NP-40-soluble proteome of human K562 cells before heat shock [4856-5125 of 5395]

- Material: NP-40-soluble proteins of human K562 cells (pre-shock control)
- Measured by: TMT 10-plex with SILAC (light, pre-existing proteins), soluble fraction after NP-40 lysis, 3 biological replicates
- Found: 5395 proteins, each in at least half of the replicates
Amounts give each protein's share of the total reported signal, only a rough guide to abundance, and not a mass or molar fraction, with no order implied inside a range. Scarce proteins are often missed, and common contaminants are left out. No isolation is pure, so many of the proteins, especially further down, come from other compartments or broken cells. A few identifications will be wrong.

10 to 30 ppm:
gene_name,usual_location
ABL2,cytoplasm and cytoskeleton
APOBEC3C,nucleus and cytoplasm
ATG2A,preautophagosomal structure membrane and lipid droplet
C1orf174,nucleus
CCDC97,nucleus
CCNT2,cytoplasm and perinuclear region
COQ3,
CRACR2A,cytoplasm and cytoskeleton
CSPP1,cytoplasm and cytoskeleton
DDX18,nucleus and nucleolus
DHTKD1,mitochondrion
DNMT3B,nucleus
ECE2,
EOGT,endoplasmic reticulum
GDAP2,
GDE1,cell membrane and cytoplasmic vesicle membrane
HGFAC,
JAG2,membrane
KDSR,
LPIN3,nucleus
MED8,nucleus
METTL8,
MICU1,mitochondrion
MKRN1,
MRPL46,mitochondrion
NNMT,cytoplasm
NT5C3B,
PMM1,cytoplasm
PMS1,
POP1,nucleus and nucleolus
PUM3,nucleus and nucleolus
RAB43,cytoplasmic vesicle and phagosome
RENBP,
SCAP,endoplasmic reticulum and Golgi
SGMS1,Golgi
SLC26A6,
SMC1B,nucleus and chromosome
SVBP,cytoplasm and secreted
SYF2,nucleus
TAP2,
TBPL1,cytoplasm and nucleus
TROAP,
TSEN15,nucleus and nucleolus
TSPAN13,membrane
TUBGCP6,
UAP1L1,
URGCP,cytoplasm and nucleus
VANGL1,cell membrane
VEZT,
WASF1,

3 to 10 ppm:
gene_name,usual_location
A0A087WUV9,
A0A087WV05,
ACTMAP,cytoplasm
ADPGK,secreted
AES,
AGAP1,cytoplasm
AIDA,
ALKBH3,
ANKRD40,
ANO6,cell membrane
AOC2,cell membrane and cytoplasm
AP1AR,Golgi and late endosome
ARL8A,late endosome membrane and lysosome
ATF2,
ATG13,cytoplasm and cytosol
B3GLCT,endoplasmic reticulum
B3GNT2,Golgi
BHMT,
BTBD1,cytoplasm
C15ORF41,
C1orf50,
C5orf22,
C7orf25,
CALCOCO1,cytoplasm and nucleus
CASP2,
CCDC71L,
CCDC8,cytoplasm and cytoskeleton
CCDC85C,cell junction and tight junction
CCDC88C,cytoplasm and cell junction
CD81,
CEP76,cytoplasm and cytoskeleton
CFAP36,
CHD1,nucleus and cytoplasm
CHKA,cytoplasm and cytosol
CHPF,
CNPY3,
CNTN1,cell membrane
COPS8,
CXorf38,
CYFIP2,cytoplasm and nucleus
DDX27,nucleus and nucleolus
DDX28,nucleus and mitochondrion
DDX55,
DENND1A,
DHX34,
DIABLO,
DICER1,cytoplasm and perinuclear region
DONSON,
DSCC1,nucleus
DTL,
DTWD2,
DUS2,
EFR3A,cell membrane and cytoplasm
ERGIC2,
EVI5,nucleus and cytoplasm
FADS3,
FAM118A,membrane
FAM195A,
FBXO9,cytoplasm
FLVCR1,cell membrane and mitochondrion
FNIP1,
FURIN,Golgi and cell membrane
GALNS,
GLTP,
GMFG,
GNPDA2,cytoplasm
GSTM3,
GTF3A,
hCG_1984214,
HEMK2,nucleus
HPS6,microsome membrane and cytoplasm
HSPA13,microsome and endoplasmic reticulum
IBTK,
IFRD2,
IFT74,cell projection and cilium
IL18,cytoplasm and cytosol
IQGAP3,
ITM2A,membrane
JMJD4,cytoplasm
K7EK78,
KANSL2,
KCNH2,cell membrane
KIAA1468,
KIF3B,cytoplasm and cytoskeleton
KLF16,nucleus
KLHL26,
KXD1,
LAGE3,cytoplasm and nucleus
LDLR,
LEPROT,
LMBRD2,cell membrane
LRRC8D,cell membrane and endoplasmic reticulum
LYZ,
MAK16,nucleus and nucleolus
MAP3K2,cytoplasm and nucleus
MED22,
MEF2C,
METTL18,cytoplasm and cytosol
METTL9,
MICA,cell membrane and cytoplasm
MITF,
MLST8,
MND1,nucleus
MPHOSPH8,nucleus and chromosome
MRPL42,
MRPS10,mitochondrion
MTFR1L,
MTFR2,
NCAM1,
NCOA3,cytoplasm and nucleus
NDUFB8,mitochondrion
NHEJ1,
NOL6,
NUDT16,nucleus and nucleoplasm
NUDT22,
OMA1,mitochondrion
OSTC,endoplasmic reticulum and membrane
PAN2,cytoplasm and p-body
PANK1,cytoplasm and nucleus
PARS2,mitochondrion
PDSS1,mitochondrion
PEDS1-UBE2V1,
PIGU,endoplasmic reticulum
PIK3C2A,cell membrane and cytoplasmic vesicle
PLEKHM2,cytoplasm and lysosome
PNPLA8,endoplasmic reticulum and mitochondrion
POGLUT1,endoplasmic reticulum
POLE4,nucleus
POLR3G,
PPP1R21,early endosome
PRDM10,
PSEN1,
PYROXD1,nucleus and cytoplasm
R3HCC1,
RAB32,mitochondrion and cytoplasmic vesicle
RAB6B,Golgi and endoplasmic reticulum
RAD51C,
RANBP6,cytoplasm and nucleus
RASA2,
RASA3,cell membrane
RBMX2,
RELN,
RGS10,cytoplasm and cytosol
RHOBTB3,Golgi
RNASEH2C,
RNF31,
RNPC3,nucleus
RPS27A,cytoplasm and nucleus
RUFY3,
SAP130,
SELO,
SEP15,
SFXN2,mitochondrion
SGO1,
SHKBP1,
SIRT5,mitochondrion and cytoplasm
SKA2,cytoplasm and cytoskeleton
SLC20A2,cell membrane and apical cell membrane
SLC25A14,
SLC25A40,mitochondrion
SLC35F2,membrane
SLC4A7,
SLC5A3,apical cell membrane and basolateral cell membrane
SNRNP27,nucleus
SNX33,cytoplasm and cytosol
SNX4,early endosome membrane
SP3,
SSBP3,
SSBP4,nucleus
STARD10,
STIM2,
STX2,membrane
STX6,Golgi and recycling endosome membrane
STX8,membrane
SYNE1,
TAB2,membrane and endosome membrane
TAF8,nucleus and cytoplasm
TAPBP,
TASOR,nucleus and chromosome
TBC1D2,cytoplasm and cytoplasmic vesicle
TBC1D22B,
TCF12,
TCF20,nucleus
TCF25,
THEM4,cell membrane and cell projection
TIMELESS,nucleus and chromosome
TIMM22,mitochondrion
TIMM9,
TIMP1,secreted
TLDC1,
TMED8,
TMEM165,Golgi
TMEM168,nucleus
TMEM87A,cell membrane and Golgi
TMEM9B,
TNFRSF10A,
TNRC6A,
TOMM22,mitochondrion
TOR2A,endoplasmic reticulum
TP53I3,
TRADD,nucleus and cytoplasm
TRIM44,
TTC14,
TTC33,
TTC38,
UTP18,nucleus and nucleolus
VAMP4,Golgi
VEZF1,
WDR24,lysosome
WDR46,nucleus and nucleolus
WEE1,nucleus
XYLB,
ZCCHC3,cytoplasm
ZEB2,
ZFTRAF1,cytoplasm and perinuclear region
ZMYM2,nucleus
ZNF217,nucleus
ZNF346,
ZNF691,
ZNF740,nucleus